**I79_000125 (RNA polymerase-associated protein LEO1), Cricetulus griseus**

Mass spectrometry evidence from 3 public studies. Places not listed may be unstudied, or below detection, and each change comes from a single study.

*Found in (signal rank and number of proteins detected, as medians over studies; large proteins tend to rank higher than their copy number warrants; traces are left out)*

  CHO-K1GS cells [rank 1700 of 4700 (1 study)]
  CHO-K1 cells [rank 2000 of 4400 (3 studies, 1800 to 2900)]

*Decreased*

  stationary phase (168 h) vs exponential growth phase (96 h) — non-antibody-producing CHO-K1GS cells grown in shake-flask culture — 1.7-fold (n=4)